# DHRS7 (Dehydrogenase/reductase 7) in Felis catus

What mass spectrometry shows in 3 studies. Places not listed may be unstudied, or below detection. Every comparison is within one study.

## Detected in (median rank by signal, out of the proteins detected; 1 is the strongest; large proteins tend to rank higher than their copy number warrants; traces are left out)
• adipose tissue [no. 170 of 350 (1 study)]
• renal cortex [no. 890 of 2600 (1 study)]
• connective tissue [no. 770 of 1800 (1 study)]
• renal medulla [no. 970 of 2400 (1 study)]
• skeletal muscle [no. 1000 of 2100 (1 study)]
• oocytes [no. 1400 of 3200 (1 study)]